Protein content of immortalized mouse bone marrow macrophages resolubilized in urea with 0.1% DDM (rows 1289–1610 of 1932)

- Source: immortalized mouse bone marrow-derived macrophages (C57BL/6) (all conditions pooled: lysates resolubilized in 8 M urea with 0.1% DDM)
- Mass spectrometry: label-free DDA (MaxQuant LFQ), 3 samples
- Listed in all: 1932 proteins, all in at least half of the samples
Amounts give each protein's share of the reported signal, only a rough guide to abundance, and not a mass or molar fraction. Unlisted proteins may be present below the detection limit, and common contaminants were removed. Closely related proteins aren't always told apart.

Coatomer subunit epsilon (Cope): 77 ppm; SWI/SNF-related matrix-associated actin-dependent regulator of chromatin subfamily E member 1 (Smarce1): 77 ppm; CD166 antigen (Alcam): 77 ppm; E3 SUMO-protein ligase RanBP2 (Ranbp2): 77 ppm; Eukaryotic translation initiation factor 3 subunit L (Eif3l): 77 ppm; E3 ubiquitin-protein ligase HUWE1 (Huwe1): 77 ppm; Glucosamine-6-phosphate deaminase 1 (Gnpda1): 77 ppm; GMP reductase 1 (Gmpr): 77 ppm; Adenylate kinase 4, mitochondrial (Ak4): 76 ppm; Transcriptional activator protein Pur-alpha (Pura): 76 ppm; Lipid droplet-regulating VLDL assembly factor AUP1 (Aup1): 76 ppm; Long-chain-fatty-acid--CoA ligase 4 (Acsl4): 76 ppm; Clathrin light chain A (Clta): 76 ppm; Host cell factor 1 (Hcfc1): 76 ppm; Eukaryotic translation initiation factor 3 subunit J-A (Eif3j1/Eif3j2): 75 ppm; Mitochondrial carrier homolog 2 (Mtch2): 75 ppm; Large ribosomal subunit protein mL65 (Mrps30): 75 ppm; AP-2 complex subunit mu (Ap2m1): 75 ppm; Tubulin--tyrosine ligase-like protein 12 (Ttll12): 75 ppm; Scaffold protein ILK (Ilk): 75 ppm; Large ribosomal subunit protein uL15m (Mrpl15): 74 ppm; N-acylneuraminate cytidylyltransferase (Cmas): 74 ppm; CD2 antigen cytoplasmic tail-binding protein 2 (Cd2bp2): 74 ppm.
Interferon-induced protein with tetratricopeptide repeats 3 (Ifit3): 74 ppm, detected in 2 of 3; Heat shock 70 kDa protein 14 (Hspa14): 74 ppm, detected in 2 of 3; Spliceosome-associated protein CWC15 homolog (Cwc15): 74 ppm; Vacuolar protein sorting-associated protein 11 homolog (Vps11): 74 ppm, detected in 2 of 3; Golgin subfamily A member 3 (Golga3): 74 ppm; Nucleolar GTP-binding protein 2 (Gnl2): 74 ppm; Phosphopentomutase (Pgm2): 73 ppm, detected in 2 of 3; Nucleolar protein 58 (Nop58): 73 ppm; Acyl-coenzyme A thioesterase 9, mitochondrial (Acot9/Acot10): 73 ppm; 26S proteasome non-ATPase regulatory subunit 1 (Psmd1): 73 ppm, detected in 2 of 3; Spartin (Spart): 73 ppm, detected in 2 of 3; Serine/threonine-protein kinase 10 (Stk10): 73 ppm; Proteasome subunit beta type-3 (Psmb3): 72 ppm; Ribosome maturation protein SBDS (Sbds): 72 ppm, detected in 2 of 3; Histocompatibility 2, Q region locus 4 (H2-Q4): 72 ppm; Dual specificity mitogen-activated protein kinase kinase 1 (Map2k1): 72 ppm, detected in 2 of 3; Large ribosomal subunit protein uL3m (Mrpl3): 72 ppm; Serine hydrolase BPHL (Bphl): 71 ppm; Casein kinase I isoform delta (Csnk1d): 71 ppm; Probable ATP-dependent RNA helicase DDX56 (Ddx56): 71 ppm, detected in 2 of 3; Protein-tyrosine kinase 2-beta (Ptk2b): 71 ppm; Acetyl-CoA acetyltransferase, cytosolic (Acat2): 71 ppm, detected in 2 of 3; Alpha-ketoglutarate dehydrogenase component 4 (Kgd4): 71 ppm.
DNA polymerase epsilon subunit 3 (Pole3): 71 ppm; Mitochondrial amidoxime reducing component 2 (Mtarc2): 71 ppm; Uroporphyrinogen decarboxylase (Urod): 70 ppm; 28S rRNA (cytosine-C(5))-methyltransferase (Nop2): 70 ppm; NADPH:adrenodoxin oxidoreductase, mitochondrial (Fdxr): 70 ppm; Translocon-associated protein subunit delta (Ssr4): 70 ppm; DnaJ homolog subfamily A member 2 (Dnaja2): 70 ppm; Triokinase/FMN cyclase (Tkfc): 70 ppm; Multifunctional procollagen lysine hydroxylase and glycosyltransferase LH3 (Plod3): 70 ppm; Coiled-coil domain-containing protein 124 (Ccdc124): 70 ppm, detected in 2 of 3; Macrophage mannose receptor 1 (Mrc1): 70 ppm; DNA (cytosine-5)-methyltransferase 1 (Dnmt1): 69 ppm; Mitochondrial inner membrane protein OXA1L (Oxa1l): 69 ppm, detected in 2 of 3; Carbonyl reductase [NADPH] 2 (Cbr2): 69 ppm; Lysosomal alpha-mannosidase (Man2b1): 69 ppm; BolA-like protein 2 (Bola2): 69 ppm; Ubiquitin carboxyl-terminal hydrolase isozyme L5 (Uchl5): 69 ppm, detected in 2 of 3; Lamin-B2 (Lmnb2): 69 ppm; E3 ubiquitin-protein ligase UBR4 (Ubr4): 69 ppm; Large ribosomal subunit protein bL20m (Mrpl20): 69 ppm, detected in 2 of 3; BRISC and BRCA1-A complex member 1 (Babam1): 68 ppm, detected in 2 of 3; AP-2 complex subunit beta (Ap2b1): 68 ppm, detected in 2 of 3; Beta-enolase (Eno3): 68 ppm.
DNA repair nuclease/redox regulator APEX1 (Apex1): 68 ppm; Na(+)/H(+) exchange regulatory cofactor NHE-RF1 (Nherf1): 68 ppm; Transcription elongation factor SPT4-B (Supt4h1b/Supt4h1a): 68 ppm, detected in 2 of 3; AP-3 complex subunit beta-1 (Ap3b1): 68 ppm, detected in 2 of 3; Myoferlin (Myof): 68 ppm; Pleiotropic regulator 1 (Plrg1): 68 ppm; NADH dehydrogenase [ubiquinone] 1 beta subcomplex subunit 10 (Ndufb10): 68 ppm; Epidermal growth factor receptor substrate 15-like 1 (Eps15l1): 67 ppm; Glutamine--fructose-6-phosphate aminotransferase [isomerizing] 1 (Gfpt1): 67 ppm; Interleukin enhancer-binding factor 2 (Ilf2): 67 ppm; Rab GTPase-binding effector protein 1 (Rabep1): 67 ppm; SEC24 homolog C, COPII coat complex component (Sec24c): 66 ppm; WW domain-binding protein 11 (Wbp11): 66 ppm; Nuclear factor of activated T-cells, cytoplasmic 2 (Nfatc2): 66 ppm; WD repeat-containing protein 81 (Wdr81): 66 ppm; 15-hydroxyprostaglandin dehydrogenase [NAD(+)] (Hpgd): 66 ppm; Protein mono-ADP-ribosyltransferase PARP10 (Parp10): 65 ppm, detected in 2 of 3; DNA mismatch repair protein Msh6 (Msh6): 65 ppm; Tubulin alpha-1C chain (Tuba1c): 65 ppm; Inorganic pyrophosphatase (Ppa1): 65 ppm; Aldehyde dehydrogenase family 3 member B1 (Aldh3b1): 65 ppm; Guanylate kinase (Guk1): 65 ppm; Interferon-induced very large GTPase 1 (Gvin1): 65 ppm.
Src kinase-associated phosphoprotein 2 (Skap2): 65 ppm; Endophilin-B2 (Sh3glb2): 64 ppm; MAP7 domain-containing protein 1 (Map7d1): 64 ppm; ADP-ribosylation factor-binding protein GGA1 (Gga1): 64 ppm; Vesicle transport through interaction with t-SNAREs homolog 1B (Vti1b): 64 ppm; DNA damage-binding protein 1 (Ddb1): 64 ppm; Guanine nucleotide exchange factor for Rab-3A (Rab3il1): 64 ppm; SNW domain-containing protein 1 (Snw1): 64 ppm; Protein phosphatase 1 regulatory subunit 12A (Ppp1r12a): 63 ppm; RNA-binding protein FXR2 (Fxr2): 63 ppm, detected in 2 of 3; Peptidyl-prolyl cis-trans isomerase NIMA-interacting 1 (Pin1): 63 ppm; Protein 4.1 (Epb41): 63 ppm, detected in 2 of 3; Deoxyuridine 5'-triphosphate nucleotidohydrolase (Dut): 63 ppm; Zinc finger CCCH domain-containing protein 15 (Zc3h15): 63 ppm; Ribosomal oxygenase 1 (Riox1): 62 ppm, detected in 2 of 3; mRNA cap guanine-N(7) methyltransferase (Rnmt): 62 ppm; Heterogeneous nuclear ribonucleoprotein D0 (Hnrnpd): 62 ppm; UDP-glucose 4-epimerase (Gale): 62 ppm; Sodium/potassium-transporting ATPase subunit alpha-3 (Atp1a3): 62 ppm; Ubiquitin-associated protein 2 (Ubap2): 62 ppm; Ezrin (Ezr): 62 ppm, detected in 2 of 3; Protein canopy homolog 3 (Cnpy3): 62 ppm, detected in 2 of 3; Splicing factor 3B subunit 2 (Sf3b2): 62 ppm.
BOS complex subunit NOMO1 (Nomo1): 61 ppm; Intersectin-1 (Itsn1): 61 ppm; SAFB-like transcription modulator (Sltm): 61 ppm; SUZ RNA-binding domain-containing (Szrd1): 61 ppm, detected in 2 of 3; AP-3 complex subunit mu-1 (Ap3m1): 61 ppm; Protein unc-119 homolog A (Unc119): 60 ppm; Adenylosuccinate synthetase isozyme 1 (Adss1): 60 ppm, detected in 2 of 3; Bifunctional polynucleotide phosphatase/kinase (Pnkp): 60 ppm; Serine/threonine-protein kinase N1 (Pkn1): 60 ppm; Proliferation marker protein Ki-67 (Mki67): 60 ppm; Sphingosine kinase 2 (Sphk2): 60 ppm; Beta-1,4 N-acetylgalactosaminyltransferase 1 (B4galnt1): 60 ppm; Nucleoside diphosphate kinase, mitochondrial (Nme4): 60 ppm; Osteoclast-stimulating factor 1 (Ostf1): 59 ppm; 3-oxoacyl-[acyl-carrier-protein] reductase (Cbr4): 59 ppm; Protein NipSnap homolog 1 (Nipsnap1): 59 ppm, detected in 2 of 3; Far upstream element-binding protein 1 (Fubp1): 59 ppm; ATP-binding cassette sub-family E member 1 (Abce1): 59 ppm; 1,5-anhydro-D-fructose reductase (Akr1e2): 59 ppm, detected in 2 of 3; Steryl-sulfatase (Sts): 59 ppm; 5'(3')-deoxyribonucleotidase, cytosolic type (Nt5c): 59 ppm, detected in 2 of 3; Acyl-CoA-binding domain-containing protein 5 (Acbd5): 59 ppm; H/ACA ribonucleoprotein complex subunit DKC1 (Dkc1): 59 ppm.
GTPase NRas (Nras): 59 ppm; Tetratricopeptide repeat protein 33 (Ttc33): 59 ppm; Mitotic spindle assembly checkpoint protein MAD2A (Mad2l1): 58 ppm; SEC23-interacting protein (Sec23ip): 58 ppm, detected in 2 of 3; Leucine zipper protein 1 (Luzp1): 58 ppm; RNA-binding protein FXR1 (Fxr1): 58 ppm; V-type proton ATPase 116 kDa subunit a 1 (Atp6v0a1): 58 ppm; Serine/threonine-protein kinase Nek9 (Nek9): 58 ppm; Vacuolar protein sorting-associated protein VTA1 homolog (Vta1): 58 ppm; Plexin-B2 (Plxnb2): 58 ppm; Transmembrane emp24 domain-containing protein 4 (Tmed4): 58 ppm; Splicing factor U2AF 65 kDa subunit (U2af2): 58 ppm; Carnitine O-palmitoyltransferase 2, mitochondrial (Cpt2): 58 ppm, detected in 2 of 3; DnaJ homolog subfamily C member 11 (Dnajc11): 57 ppm; Transcription elongation regulator 1 (Tcerg1): 57 ppm, detected in 2 of 3; DnaJ homolog subfamily C member 2 (Dnajc2): 57 ppm; Fructose-2,6-bisphosphatase TIGAR (Tigar): 57 ppm; Cyclin-G-associated kinase (Gak): 57 ppm, detected in 2 of 3; Small ribosomal subunit protein uS7m (Mrps7): 56 ppm; Serine protease HTRA2, mitochondrial (Htra2): 56 ppm; Dehydrogenase/reductase SDR family member 7B (Dhrs7b): 56 ppm; Elongation factor Ts, mitochondrial (Tsfm): 56 ppm; Extended synaptotagmin-1 (Esyt1): 56 ppm.
Beta-arrestin-2 (Arrb2): 56 ppm; Protein Red (Ik): 56 ppm; Paladin (Pald1): 56 ppm; Syntaxin-binding protein 3 (Stxbp3): 56 ppm, detected in 2 of 3; Nuclear protein localization protein 4 homolog (Nploc4): 55 ppm; 116 kDa U5 small nuclear ribonucleoprotein component (Eftud2): 55 ppm; Protein archease (Zbtb8os): 55 ppm; Endoplasmic reticulum transmembrane helix translocase (Atp13a1): 55 ppm, detected in 2 of 3; Poly(A)-specific ribonuclease PARN (Parn): 55 ppm, detected in 2 of 3; Cytokine-like nuclear factor N-PAC (Glyr1): 55 ppm; N-acetylglucosamine-6-phosphate deacetylase (Amdhd2): 54 ppm; Bystin (Bysl): 54 ppm, detected in 2 of 3; Aspartyl aminopeptidase (Dnpep): 54 ppm; Elongin-B (Elob): 54 ppm; Hypoxanthine-guanine phosphoribosyltransferase (Hprt1): 54 ppm, detected in 2 of 3; Protein SCO2 homolog, mitochondrial (Sco2): 54 ppm, detected in 2 of 3; Protein kinase C delta type (Prkcd): 54 ppm; Glutathione peroxidase 1 (Gpx1): 54 ppm; Transcription factor A, mitochondrial (Tfam): 54 ppm, detected in 2 of 3; Nucleolar protein 56 (Nop56): 54 ppm; Huntingtin-interacting protein 1 (Hip1): 53 ppm; U5 small nuclear ribonucleoprotein 200 kDa helicase (Snrnp200): 53 ppm; HIG1 domain family member 1A, mitochondrial (Higd1a): 53 ppm, detected in 2 of 3.
Reticulon-3 (Rtn3): 53 ppm, detected in 2 of 3; Tyrosine-protein kinase CSK (Csk): 53 ppm; Threonine--tRNA ligase, mitochondrial (Tars2): 53 ppm, detected in 2 of 3; Thioredoxin domain-containing protein 12 (Txndc12): 53 ppm; Protein mago nashi homolog (Magoh/Magohb): 53 ppm, detected in 2 of 3; N-acetylglucosamine-1-phosphodiester alpha-N-acetylglucosaminidase (Nagpa): 53 ppm; Serine/threonine-protein phosphatase 2A activator (Ptpa): 53 ppm; Large ribosomal subunit protein mL43 (Mrpl43): 52 ppm; ATP-dependent RNA helicase DDX24 (Ddx24): 52 ppm; Pyruvate carboxylase, mitochondrial (Pc): 52 ppm, detected in 2 of 3; Platelet glycoprotein 4 (Cd36): 52 ppm; Thioredoxin domain-containing protein 5 (Txndc5): 52 ppm; Glutamate--cysteine ligase catalytic subunit (Gclc): 52 ppm; NADH dehydrogenase [ubiquinone] 1 alpha subcomplex subunit 13 (Ndufa13): 52 ppm; Polyadenylate-binding protein (Pabpc4): 52 ppm; Isobutyryl-CoA dehydrogenase, mitochondrial (Acad8): 52 ppm; Large ribosomal subunit protein uL24m (Mrpl24): 52 ppm; GTP-binding protein 1 (Gtpbp1): 52 ppm; Biogenesis of lysosome-related organelles complex 1 subunit 3 (Bloc1s3): 52 ppm; Protein disulfide-isomerase TMX3 (Tmx3): 52 ppm, detected in 2 of 3; La-related protein 7 (Larp7): 52 ppm, detected in 2 of 3; Pumilio homolog 1 (Pum1): 51 ppm, detected in 2 of 3; Trans-1,2-dihydrobenzene-1,2-diol dehydrogenase (Dhdh): 51 ppm.
Delta-1-pyrroline-5-carboxylate dehydrogenase, mitochondrial (Aldh4a1): 51 ppm, detected in 2 of 3; AP-1 complex subunit mu-1 (Ap1m1): 51 ppm; Dynactin subunit 6 (Dctn6): 51 ppm; GMP reductase 2 (Gmpr2): 51 ppm, detected in 2 of 3; Synaptosomal-associated protein 29 (Snap29): 51 ppm; Transcription elongation factor SPT6 (Supt6h): 51 ppm; COMM domain-containing protein 5 (Commd5): 51 ppm; Signal recognition particle subunit SRP54 (Srp54): 51 ppm; Transcriptional repressor p66 alpha (Gatad2a): 51 ppm; UAP56-interacting factor (Fyttd1): 51 ppm; Ubiquitin recognition factor in ER-associated degradation protein 1 (Ufd1): 51 ppm; Glyoxylate reductase/hydroxypyruvate reductase (Grhpr): 51 ppm, detected in 2 of 3; Ribosomal RNA processing protein 1 homolog B (Rrp1b): 51 ppm; DnaJ homolog subfamily C member 7 (Dnajc7): 50 ppm; Protein O-glucosyltransferase 1 (Poglut1): 50 ppm, detected in 2 of 3; DNA topoisomerase 2-alpha (Top2a): 50 ppm; Tyrosine-protein phosphatase non-receptor type 18 (Ptpn18): 50 ppm; NADH dehydrogenase [ubiquinone] 1 beta subcomplex subunit 7 (Ndufb7): 50 ppm, detected in 2 of 3; Ras GTPase-activating protein 4 (Rasa4): 50 ppm; CDGSH iron-sulfur domain-containing protein 1 (Cisd1): 50 ppm, detected in 2 of 3; AP-2 complex subunit alpha-2 (Ap2a2): 50 ppm; Calpain-1 catalytic subunit (Capn1): 50 ppm; Collectin-12 (Colec12): 50 ppm.
Selenide, water dikinase 1 (Sephs1): 49 ppm, detected in 2 of 3; Serine/threonine-protein kinase 4 (Stk4): 49 ppm, detected in 2 of 3; RNA-binding protein with serine-rich domain 1 (Rnps1): 49 ppm, detected in 2 of 3; Tripartite motif-containing protein 14 (Trim14): 49 ppm; DNA topoisomerase 1 (Top1): 49 ppm; Zinc finger CCCH domain-containing protein 4 (Zc3h4): 49 ppm; KH domain-containing RNA-binding protein QKI (Qki): 49 ppm; 26S proteasome non-ATPase regulatory subunit 13 (Psmd13): 49 ppm; NADH dehydrogenase [ubiquinone] 1 alpha subcomplex subunit 12 (Ndufa12): 49 ppm, detected in 2 of 3; SUN domain-containing protein 1 (Sun1): 49 ppm, detected in 2 of 3; Beta-adrenergic receptor kinase 1 (Grk2): 49 ppm; Cullin-4B (Cul4b): 49 ppm, detected in 2 of 3; Double-strand-break repair protein rad21 homolog (Rad21): 49 ppm; Dipeptidyl peptidase 1 (Ctsc): 49 ppm; Cyclin-dependent kinase 2 (Cdk2): 49 ppm, detected in 2 of 3; Cytohesin-4 (Cyth4): 48 ppm, detected in 2 of 3; tRNA (guanine(26)-N(2))-dimethyltransferase (Trmt1): 48 ppm; Neurabin-2 (Ppp1r9b): 48 ppm, detected in 2 of 3; Large ribosomal subunit protein mL46 (Mrpl46): 48 ppm; ATPase GET3 (Get3): 48 ppm; Ribonucleoprotein PTB-binding 1 (Raver1): 48 ppm; RNA-binding protein NOB1 (Nob1): 48 ppm; Spliceosome associated factor 3, U4/U6 recycling protein (Sart3): 48 ppm, detected in 2 of 3.
Prostaglandin reductase-3 (Ptgr3): 48 ppm, detected in 2 of 3; Putative RNA-binding protein Luc7-like 2 (Luc7l2): 48 ppm, detected in 2 of 3; U5 small nuclear ribonucleoprotein 40 kDa protein (Snrnp40): 48 ppm; UDP-glucose:glycoprotein glucosyltransferase 1 (Uggt1): 48 ppm; Phosphoribosyl pyrophosphate synthase-associated protein 2 (Prpsap2): 47 ppm, detected in 2 of 3; Sprouty-related, EVH1 domain-containing protein 1 (Spred1): 47 ppm; Microfibrillar-associated protein 1B (Mfap1b/Mfap1a): 47 ppm, detected in 2 of 3; WASH complex subunit 1 (Washc1): 47 ppm; Amine oxidase [flavin-containing] A (Maoa): 47 ppm; RING-type E3 ubiquitin-protein ligase PPIL2 (Ppil2): 47 ppm, detected in 2 of 3; Apolipoprotein B receptor (Apobr): 46 ppm; Polynucleotide 5'-hydroxyl-kinase NOL9 (Nol9): 46 ppm, detected in 2 of 3; Methylcrotonoyl-CoA carboxylase subunit alpha, mitochondrial (Mccc1): 46 ppm; Target of Myb1 membrane trafficking protein (Tom1): 46 ppm; Surfeit locus protein 6 (Surf6): 46 ppm; Glutaryl-CoA dehydrogenase, mitochondrial (Gcdh): 46 ppm, detected in 2 of 3; 26S proteasome non-ATPase regulatory subunit 5 (Psmd5): 46 ppm; Mitochondrial glutamate carrier 1 (Slc25a22): 46 ppm, detected in 2 of 3; Serum paraoxonase/arylesterase 2 (Pon2): 46 ppm, detected in 2 of 3; Nuclear pore complex protein Nup133 (Nup133): 45 ppm, detected in 2 of 3; Translation initiation factor eIF2B subunit gamma (Eif2b3): 45 ppm; Pyridoxal-dependent decarboxylase domain-containing protein 1 (Pdxdc1): 45 ppm; Transcriptional repressor p66-beta (Gatad2b): 45 ppm.
RNA-binding protein 7 (Rbm7): 45 ppm; Medium-chain acyl-CoA ligase ACSF2, mitochondrial (Acsf2): 45 ppm; Exocyst complex component 7 (Exoc7): 45 ppm; Phosphatidylinositol 4-kinase type 2-alpha (Pi4k2a): 45 ppm, detected in 2 of 3; Carboxypeptidase D (Cpd): 45 ppm; Dolichol-phosphate mannosyltransferase subunit 1 (Dpm1): 45 ppm, detected in 2 of 3; Protein numb homolog (Numb): 45 ppm, detected in 2 of 3; sn-1-specific diacylglycerol lipase ABHD11 (Abhd11): 44 ppm, detected in 2 of 3; Iron-sulfur cluster assembly factor IBA57, mitochondrial (Iba57): 44 ppm; Chitinase domain-containing protein 1 (Chid1): 44 ppm; Methylmalonyl-CoA mutase, mitochondrial (Mmut): 44 ppm; Cytochrome b5 (Cyb5a): 44 ppm, detected in 2 of 3; Lysosomal alpha-glucosidase (Gaa): 44 ppm; Adenosine 5'-monophosphoramidase HINT2 (Hint2): 44 ppm, detected in 2 of 3; Deaminated glutathione amidase (Nit1): 44 ppm; YTH domain-containing family protein 1 (Ythdf1): 44 ppm, detected in 2 of 3; Transformer-2 protein homolog beta (Tra2b): 44 ppm; Surfeit locus protein 1 (Surf1): 44 ppm; Deoxycytidine kinase (Dck): 44 ppm; Cullin-3 (Cul3): 43 ppm, detected in 2 of 3; D-aminoacyl-tRNA deacylase 1 (Dtd1): 43 ppm, detected in 2 of 3; WD repeat-containing protein 91 (Wdr91): 43 ppm; B-cell receptor-associated protein 29 (Bcap29): 43 ppm, detected in 2 of 3.
5'-AMP-activated protein kinase catalytic subunit alpha-1 (Prkaa1): 43 ppm; Large ribosomal subunit protein bL33m (Mrpl33): 43 ppm, detected in 2 of 3; Glycogen phosphorylase, brain form (Pygb): 43 ppm; Integrin alpha-5 (Itga5): 43 ppm; Charged multivesicular body protein 5 (Chmp5): 43 ppm, detected in 2 of 3; Arf-GAP with Rho-GAP domain, ANK repeat and PH domain-containing protein 1 (Arap1): 42 ppm; Tectonin beta-propeller repeat-containing protein 1 (Tecpr1): 42 ppm, detected in 2 of 3; Protein PRRC2A (Prrc2a): 42 ppm; NADH dehydrogenase [ubiquinone] iron-sulfur protein 8, mitochondrial (Ndufs8): 42 ppm; Dynamin-like GTPase OPA1, mitochondrial (Opa1): 42 ppm; DNA polymerase delta subunit 2 (Pold2): 42 ppm, detected in 2 of 3; Vacuolar protein sorting-associated protein 51 homolog (Vps51): 42 ppm; Maspardin (Spg21): 42 ppm, detected in 2 of 3; MOB kinase activator 1A (Mob1a/Mob1b): 42 ppm, detected in 2 of 3; Transcription and mRNA export factor ENY2 (Eny2): 41 ppm, detected in 2 of 3; Acetoacetyl-CoA synthetase (Aacs): 41 ppm; ADP-ribosylhydrolase ARH3 (Adprs): 41 ppm; RNA polymerase II subunit A C-terminal domain phosphatase (Ctdp1): 41 ppm; ATP-binding cassette sub-family F member 3 (Abcf3): 41 ppm; Interleukin enhancer-binding factor 3 (Ilf3): 41 ppm; 2-amino-3-ketobutyrate coenzyme A ligase, mitochondrial (Gcat): 41 ppm; Centrosomal protein of 170 kDa (Cep170): 41 ppm; Casein kinase II subunit alpha' (Csnk2a2): 41 ppm.